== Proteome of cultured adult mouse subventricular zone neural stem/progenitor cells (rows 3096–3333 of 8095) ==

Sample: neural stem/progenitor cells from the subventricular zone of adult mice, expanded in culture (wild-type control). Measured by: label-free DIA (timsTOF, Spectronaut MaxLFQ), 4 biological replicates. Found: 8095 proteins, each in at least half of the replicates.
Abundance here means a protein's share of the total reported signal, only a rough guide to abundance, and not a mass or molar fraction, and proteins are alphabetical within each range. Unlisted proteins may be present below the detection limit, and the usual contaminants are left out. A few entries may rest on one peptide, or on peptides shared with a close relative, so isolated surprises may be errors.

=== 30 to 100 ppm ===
Abhd11 (sn-1-specific diacylglycerol lipase ABHD11) [Q8K4F5]; Abhd14a (Protein ABHD14A) [Q922Q6]; Abhd17b (Alpha/beta hydrolase domain-containing protein 17B) [Q7M759]; Acap2 (Arf-GAP with coiled-coil, ANK repeat and PH domain-containing protein 2) [Q6ZQK5]; Acbd6 (Acyl-CoA-binding domain-containing protein 6) [Q9D061]; Acot13 (Acyl-coenzyme A thioesterase 13) [Q9CQR4]; Acox3 (Peroxisomal acyl-coenzyme A oxidase 3) [Q9EPL9]; Acsl6 (Long-chain-fatty-acid--CoA ligase 6) [Q91WC3]; Actr3b (Actin-related protein 3B) [Q641P0]; Adgrl3 (Adhesion G protein-coupled receptor L3) [Q80TS3]; Adrm1 (Proteasomal ubiquitin receptor ADRM1) [Q9JKV1]; Agpat5 (1-acyl-sn-glycerol-3-phosphate acyltransferase epsilon) [Q9D1E8]; Akap12 (A-kinase anchor protein 12) [Q9WTQ5]; Akt2 (RAC-beta serine/threonine-protein kinase) [Q60823]; Alg5 (Dolichyl-phosphate beta-glucosyltransferase) [Q9DB25]; Anks1a (Ankyrin repeat and SAM domain-containing protein 1A) [P59672]; Ap3s1 (AP-3 complex subunit sigma-1) [Q9DCR2]; Arap1 (Arf-GAP with Rho-GAP domain, ANK repeat and PH domain-containing protein 1) [Q4LDD4]; Arap2 (Arf-GAP with Rho-GAP domain, ANK repeat and PH domain-containing protein 2) [Q8BZ05]; Arfgef2 (Brefeldin A-inhibited guanine nucleotide-exchange protein 2) [A2A5R2]; Arhgap32 (Rho GTPase-activating protein 32) [Q811P8]; Arid1b (AT-rich interactive domain-containing protein 1B) [E9Q4N7]; Arl2 (ADP-ribosylation factor-like protein 2) [Q9D0J4]; Armc10 (Armadillo repeat-containing protein 10) [Q9D0L7]; Arxes1/Arxes2 (Adipocyte-related X-chromosome expressed sequence 1) [C0HK79]; Atg2b (Autophagy-related protein 2 homolog B) [Q80XK6]; Atl2 (Atlastin-2) [Q6PA06].
Atp1b2 (Sodium/potassium-transporting ATPase subunit beta-2) [P14231]; Aurkb (Aurora kinase B) [O70126]; Bckdk (Branched-chain alpha-ketoacid dehydrogenase kinase) [O55028]; Bles03 (UPF0696 protein C11orf68 homolog) [Q8VD62]; Bnip1 (Vesicle transport protein SEC20) [Q6QD59]; Cadm4 (Cell adhesion molecule 4) [Q8R464]; Ccna2 (Cyclin-A2) [P51943]; Cdc34 (Ubiquitin-conjugating enzyme E2 R1) [Q8CFI2]; Cep131 (Centrosomal protein of 131 kDa) [Q62036]; Cep55 (Centrosomal protein of 55 kDa) [Q8BT07]; Cfap20 (Cilia- and flagella-associated protein 20) [Q8BTU1]; Chd1l (Chromodomain-helicase-DNA-binding protein 1-like) [Q9CXF7]; Chl1 (Neural cell adhesion molecule L1-like protein) [P70232]; Chp1 (Calcineurin B homologous protein 1) [P61022]; Cic (Protein capicua homolog) [Q924A2]; Clybl (Citramalyl-CoA lyase, mitochondrial) [Q8R4N0]; Cmas (N-acylneuraminate cytidylyltransferase) [Q99KK2]; Cmtr1 (Cap-specific mRNA (nucleoside-2'-O-)-methyltransferase 1) [Q9DBC3]; Cog4 (Conserved oligomeric Golgi complex subunit 4) [Q8R1U1]; Commd9 (COMM domain-containing protein 9) [Q8K2Q0]; Coro2b (Coronin-2B) [Q8BH44]; Cpt2 (Carnitine O-palmitoyltransferase 2, mitochondrial) [P52825]; Crat (Carnitine O-acetyltransferase) [P47934]; Ddrgk1 (DDRGK domain-containing protein 1) [Q80WW9]; Ddx54 (ATP-dependent RNA helicase DDX54) [Q8K4L0]; Dennd5b (DENN domain-containing protein 5B) [A2RSQ0]; Dhrs7 (Dehydrogenase/reductase SDR family member 7) [Q9CXR1].
Dhx8 (ATP-dependent RNA helicase DHX8) [A2A4P0]; Dlgap5 (Disks large-associated protein 5) [Q8K4R9]; Dpp9 (Dipeptidyl peptidase 9) [Q8BVG4]; Ece1 (Endothelin-converting enzyme 1) [Q4PZA2]; Eif4e2 (Eukaryotic translation initiation factor 4E type 2) [Q8BMB3]; Elavl4 (ELAV-like protein 4) [Q61701]; Elp5 (Elongator complex protein 5) [Q99L85]; Endog (Endonuclease G, mitochondrial) [O08600]; Ensa (Alpha-endosulfine) [P60840]; Erap1 (Endoplasmic reticulum aminopeptidase 1) [Q9EQH2]; Esf1 (ESF1 homolog) [Q3V1V3]; Fam20b (Glycosaminoglycan xylosylkinase) [Q8VCS3]; Fcho2 (F-BAR domain only protein 2) [Q3UQN2]; Fcsk (L-fucose kinase) [Q7TMC8]; Fez1 (Fasciculation and elongation protein zeta-1) [Q8K0X8]; Fxn (Frataxin, mitochondrial) [O35943]; Gabarapl2 (Gamma-aminobutyric acid receptor-associated protein-like 2) [P60521]; Galc (Galactocerebrosidase) [P54818]; Gbe1 (1,4-alpha-glucan-branching enzyme) [Q9D6Y9]; Gmpr (GMP reductase 1) [Q9DCZ1]; Gmpr2 (GMP reductase 2) [Q99L27]; Gnl2 (Nucleolar GTP-binding protein 2) [Q99LH1]; Gnpat (Dihydroxyacetone phosphate acyltransferase) [P98192]; Golga5 (Golgin subfamily A member 5) [Q9QYE6]; Golim4 (Golgi integral membrane protein 4) [Q8BXA1]; Golm2 (Protein GOLM2) [Q6P2L7]; Gpx8 (Probable glutathione peroxidase 8) [Q9D7B7].
Grip1 (Glutamate receptor-interacting protein 1) [Q925T6]; Grm5 (Metabotropic glutamate receptor 5) [Q3UVX5]; Grn (Progranulin) [P28798]; Gtf2e2 (General transcription factor IIE subunit 2) [Q9D902]; Guk1 (Guanylate kinase) [Q64520]; H2ac21 (Histone H2A type 2-B) [Q64522]; Haghl (Hydroxyacylglutathione hydrolase-like protein) [Q9DB32]; Hdac4 (Histone deacetylase 4) [Q6NZM9]; Hexb (Beta-hexosaminidase subunit beta) [P20060]; Hmmr (Hyaluronan mediated motility receptor) [Q00547]; Ift81 (Intraflagellar transport protein 81 homolog) [O35594]; Ikbip (Inhibitor of nuclear factor kappa-B kinase-interacting protein) [Q9DBZ1]; Imp3 (U3 small nucleolar ribonucleoprotein protein IMP3) [Q921Y2]; Imp4 (U3 small nucleolar ribonucleoprotein protein IMP4) [Q8VHZ7]; Impdh1 (Inosine-5'-monophosphate dehydrogenase 1) [P50096]; Ints9 (Integrator complex subunit 9) [Q8K114]; Itga4 (Integrin alpha-4) [Q00651]; Itgb5 (Integrin beta-5) [O70309]; Kat7 (Histone acetyltransferase KAT7) [Q5SVQ0]; Katnal1 (Katanin p60 ATPase-containing subunit A-like 1) [Q8K0T4]; Kcmf1 (E3 ubiquitin-protein ligase KCMF1) [Q80UY2]; Kctd12 (BTB/POZ domain-containing protein KCTD12) [Q6WVG3]; Kif22 (Kinesin-like protein KIF22) [Q3V300]; Kif3b (Kinesin-like protein KIF3B) [Q61771]; Klhdc4 (Kelch domain-containing protein 4) [Q921I2]; Kti12 (Protein KTI12 homolog) [Q9D1R2]; Lactb2 (Endoribonuclease LACTB2) [Q99KR3].
Lamtor2 (Ragulator complex protein LAMTOR2) [Q9JHS3]; Leo1 (RNA polymerase-associated protein LEO1) [Q5XJE5]; Lnpk (Endoplasmic reticulum junction formation protein lunapark) [Q7TQ95]; Maea (E3 ubiquitin-protein transferase MAEA) [Q4VC33]; Mak16 (Protein MAK16 homolog) [Q8BGS0]; Map2k6 (Dual specificity mitogen-activated protein kinase kinase 6) [P70236]; Mapk7 (Mitogen-activated protein kinase 7) [Q9WVS8]; Mark2 (Serine/threonine-protein kinase MARK2) [Q05512]; Med17 (Mediator of RNA polymerase II transcription subunit 17) [Q8VCD5]; Med30 (Mediator of RNA polymerase II transcription subunit 30) [Q9CQI9]; Melk (Maternal embryonic leucine zipper kinase) [Q61846]; Mix23 (Protein MIX23) [Q8R3Q6]; Mmgt1 (ER membrane protein complex subunit 5) [Q8K273]; Mrpl1 (Large ribosomal subunit protein uL1m) [Q99N96]; Mrpl10 (Large ribosomal subunit protein uL10m) [Q3TBW2]; Mrpl22 (Large ribosomal subunit protein uL22m) [Q8BU88]; Mrpl24 (Large ribosomal subunit protein uL24m) [Q9CQ06]; Mrpl3 (Large ribosomal subunit protein uL3m) [Q99N95]; Mrps24 (Small ribosomal subunit protein uS3m) [Q9CQV5]; Mydgf (Myeloid-derived growth factor) [Q9CPT4]; Nbea (Neurobeachin) [Q9EPN1]; Nceh1 (Neutral cholesterol ester hydrolase 1) [Q8BLF1]; Ndufb1 (NADH dehydrogenase [ubiquinone] 1 beta subcomplex subunit 1) [P0DN34]; Ndufs5 (NADH dehydrogenase [ubiquinone] iron-sulfur protein 5) [Q99LY9]; Nedd4l (E3 ubiquitin-protein ligase NEDD4-like) [Q8CFI0]; Nkrf (NF-kappa-B-repressing factor) [Q8BY02]; Nlgn3 (Neuroligin-3) [Q8BYM5].
Nop16 (Nucleolar protein 16) [Q9CPT5]; Nrbp1 (Nuclear receptor-binding protein) [Q99J45]; Nsa2 (Ribosome biogenesis protein NSA2 homolog) [Q9CR47]; Nsd1 (Histone-lysine N-methyltransferase, H3 lysine-36 specific) [O88491]; Nsmce1 (Non-structural maintenance of chromosomes element 1 homolog) [Q9D720]; Ntrk2 (BDNF/NT-3 growth factors receptor) [P15209]; Olfm2 (Noelin-2) [Q8BM13]; Osbpl9 (Oxysterol-binding protein-related protein 9) [A2A8Z1]; Oxa1l (Mitochondrial inner membrane protein OXA1L) [Q8BGA9]; Parg (Poly(ADP-ribose) glycohydrolase) [O88622]; Pcnt (Pericentrin) [P48725]; Pcyt2 (Ethanolamine-phosphate cytidylyltransferase) [Q922E4]; Pde1b (Dual specificity calcium/calmodulin-dependent 3',5'-cyclic nucleotide phosphodiesterase 1B) [Q01065]; Peg3 (Paternally-expressed gene 3 protein) [Q3URU2]; Pik3r1 (Phosphatidylinositol 3-kinase regulatory subunit alpha) [P26450]; Plat (Tissue-type plasminogen activator) [P11214]; Pold3 (DNA polymerase delta subunit 3) [Q9EQ28]; Ppil1 (Peptidyl-prolyl cis-trans isomerase-like 1) [Q9D0W5]; Prpf40b (Pre-mRNA-processing factor 40 homolog B) [Q80W14]; Ptgr2 (Prostaglandin reductase 2) [Q8VDQ1]; Ptn (Pleiotrophin) [P63089]; Ptp4a2 (Protein tyrosine phosphatase type IVA 2) [O70274]; Q9CYS6 (Uncharacterized protein C2orf72 homolog); Rabep1 (Rab GTPase-binding effector protein 1) [O35551]; Rabep2 (Rab GTPase-binding effector protein 2) [Q91WG2]; Rad23a (UV excision repair protein RAD23 homolog A) [P54726]; Rassf2 (Ras association domain-containing protein 2) [Q8BMS9].
Rbm15b (Putative RNA-binding protein 15B) [Q6PHZ5]; Rbsn (Rabenosyn-5) [Q80Y56]; Rchy1 (RING finger and CHY zinc finger domain-containing protein 1) [Q9CR50]; Reps1 (RalBP1-associated Eps domain-containing protein 1) [O54916]; Rngtt (mRNA-capping enzyme) [O55236]; Rragc (Ras-related GTP-binding protein C) [Q99K70]; Rwdd4 (RWD domain-containing protein 4) [Q9CPR1]; Sacs (Sacsin) [Q9JLC8]; Safb2 (Scaffold attachment factor B2) [Q80YR5]; Sbf2 (Myotubularin-related protein 13) [E9PXF8]; Sdf4 (45 kDa calcium-binding protein) [Q61112]; Sdhaf2 (Succinate dehydrogenase assembly factor 2, mitochondrial) [Q8C6I2]; Setd2 (Histone-lysine N-methyltransferase SETD2) [E9Q5F9]; Setdb1 (Histone-lysine N-methyltransferase SETDB1) [O88974]; Sf3b5 (Splicing factor 3B subunit 5) [Q923D4]; Slc25a10 (Mitochondrial dicarboxylate carrier) [Q9QZD8]; Slc25a20 (Mitochondrial carnitine/acylcarnitine carrier protein) [Q9Z2Z6]; Slc39a10 (Zinc transporter ZIP10) [Q6P5F6]; Slmap (Sarcolemmal membrane-associated protein) [Q3URD3]; Snap23 (Synaptosomal-associated protein 23) [O09044]; Snapin (SNARE-associated protein Snapin) [Q9Z266]; Snrpc (U1 small nuclear ribonucleoprotein C) [Q62241]; Sord (Sorbitol dehydrogenase) [Q64442]; Sos1 (Son of sevenless homolog 1) [Q62245]; Spc24 (Kinetochore protein Spc24) [Q9D083]; Spen (Msx2-interacting protein) [Q62504]; Stambpl1 (AMSH-like protease) [Q76N33].
Stk3 (Serine/threonine-protein kinase 3) [Q9JI10]; Sugp2 (SURP and G-patch domain-containing protein 2) [Q8CH09]; Sun2 (SUN domain-containing protein 2) [Q8BJS4]; Surf4 (Surfeit locus protein 4) [Q64310]; Swi5 (DNA repair protein SWI5 homolog) [Q8K3D3]; Synj1 (Synaptojanin-1) [Q8CHC4]; Tars2 (Threonine--tRNA ligase, mitochondrial) [Q3UQ84]; Tbc1d17 (TBC1 domain family member 17) [Q8BYH7]; Tbc1d5 (TBC1 domain family member 5) [Q80XQ2]; Tbce (Tubulin-specific chaperone E) [Q8CIV8]; Tmem126a (Transmembrane protein 126A) [Q9D8Y1]; Tmem68 (DGAT1/2-independent enzyme synthesizing storage lipids) [Q9D850]; Tmlhe (Trimethyllysine dioxygenase, mitochondrial) [Q91ZE0]; Tmod2 (Tropomodulin-2) [Q9JKK7]; Tmx4 (Thioredoxin-related transmembrane protein 4) [Q8C0L0]; Tnik (Traf2 and NCK-interacting protein kinase) [P83510]; Tomm7 (Mitochondrial import receptor subunit TOM7 homolog) [Q9D173]; Tpd52 (Tumor protein D52) [Q62393]; Traf4 (TNF receptor-associated factor 4) [Q61382]; Trmt10c (tRNA methyltransferase 10 homolog C) [Q3UFY8]; Tsc22d1 (TSC22 domain family protein 1) [P62500]; Ttc1 (Tetratricopeptide repeat protein 1) [Q91Z38]; Ttc22 (Tetratricopeptide repeat protein 22) [Q8C159]; Ttc28 (Tetratricopeptide repeat protein 28) [Q80XJ3]; Tubb3 (Tubulin beta-3 chain) [Q9ERD7]; Txnl4a (Thioredoxin-like protein 4A) [P83877]; Uap1l1 (UDP-N-acetylhexosamine pyrophosphorylase-like protein 1) [Q3TW96].
Ube2f (NEDD8-conjugating enzyme UBE2F) [Q9CY34]; Ube2s (Ubiquitin-conjugating enzyme E2 S) [Q921J4]; Ufsp2 (Ufm1-specific protease 2) [Q99K23]; Ugdh (UDP-glucose 6-dehydrogenase) [O70475]; Unc45a (Protein unc-45 homolog A) [Q99KD5]; Usp3 (Ubiquitin carboxyl-terminal hydrolase 3) [Q91W36]; Utp14a (U3 small nucleolar RNA-associated protein 14 homolog A) [Q640M1]; Vash1 (Tubulinyl-Tyr carboxypeptidase 1) [Q8C1W1]; Vipas39 (Spermatogenesis-defective protein 39 homolog) [Q8BGQ1]; Vkorc1l1 (Vitamin K epoxide reductase complex subunit 1-like protein 1) [Q6TEK5]; Vps13a (Intermembrane lipid transfer protein VPS13A) [Q5H8C4]; Vps36 (Vacuolar protein-sorting-associated protein 36) [Q91XD6]; Vps4a (Vacuolar protein sorting-associated protein 4A) [Q8VEJ9]; Vps53 (Vacuolar protein sorting-associated protein 53 homolog) [Q8CCB4]; Wdr4 (tRNA (guanine-N(7)-)-methyltransferase non-catalytic subunit WDR4) [Q9EP82]; Wdr7 (WD repeat-containing protein 7) [Q920I9]; Wnk2 (Serine/threonine-protein kinase WNK2) [Q3UH66]; Yap1 (Transcriptional coactivator YAP1) [P46938]; Zmym4 (Zinc finger MYM-type protein 4) [A2A791]; Znf148 (Zinc finger protein 148) [Q61624]; Zwint (Outer kinetochore KNL1 complex subunit ZWINT) [Q9CQU5]; Zyg11b (Protein zyg-11 homolog B) [Q3UFS0].